**Gallus gallus NSFL1 cofactor p47 (NSFL1C)**

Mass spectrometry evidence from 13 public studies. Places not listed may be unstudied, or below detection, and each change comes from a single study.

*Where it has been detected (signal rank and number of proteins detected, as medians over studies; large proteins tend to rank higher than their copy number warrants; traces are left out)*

DF-1 cells	no. 230 of 2800 (1 study)
DF-1 cells (Gallus gallus with Infectious bursal disease virus)	no. 290 of 2900 (1 study)
breast muscle	no. 240 of 1300 (1 study)
brain	no. 600 of 6300 (1 study)
chondrogenic micromass culture	no. 600 of 5900 (1 study)
DT40 cells	no. 600 of 5100 (2 studies, 360 to 840)
embryonic fibroblasts	no. 400 of 2300 (1 study)
bursa of Fabricius (Gallus gallus with Reticuloendotheliosis virus)	no. 690 of 5600 (1 study)
midbrain	no. 820 of 5800 (1 study)
skeletal muscle	no. 500 of 1000 (1 study)
liver	no. 1200 of 3300 (2 studies, 430 to 1900)

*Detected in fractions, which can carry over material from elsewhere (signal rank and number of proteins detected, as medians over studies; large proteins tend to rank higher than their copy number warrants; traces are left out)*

DT40 cells, chromatin	no. 1600 of 5700 (1 study)

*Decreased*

day 6 vs day 1 of chondrogenic culture — chondrogenic micromass cultures from chicken embryonic limb bud chondroprogenitor cells — 1.6x (n=3)

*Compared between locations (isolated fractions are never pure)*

migrasomes (collagen) vs cell body — Gallus gallus embryo cells — 1.6x lower (n=3)
migrasomes (trypsin) vs cell body — Gallus gallus embryo cells — 1.8x lower (n=2)

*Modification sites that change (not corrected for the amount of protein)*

S185 phosphorylation (A0A452J7Z5): cold storage at 16 °C for 1 day vs fresh — chicken embryos (blastoderm) — 2.6x higher (n=3)
S185 phosphorylation (A0A452J7Z5): diapause (cold storage at 16 °C for about a week) vs fresh — chicken embryos (blastoderm) — 1.4x higher (n=3)
S185 phosphorylation (A0A452J7Z5): 4 h incubation at 37.8 °C vs diapause — chicken embryos (blastoderm) — 1.6x lower (n=3)
T169 phosphorylation (A0A452J7Z5): diapause (cold storage at 16 °C for about a week) vs fresh — chicken embryos (blastoderm) — 1.3x lower (n=3)
T279 phosphorylation (A0A452J7Z5): cold storage at 16 °C for 1 day vs fresh — chicken embryos (blastoderm) — 1.3x higher (n=3)
T279 phosphorylation (A0A452J7Z5): diapause (cold storage at 16 °C for about a week) vs fresh — chicken embryos (blastoderm) — 1.3x higher (n=3)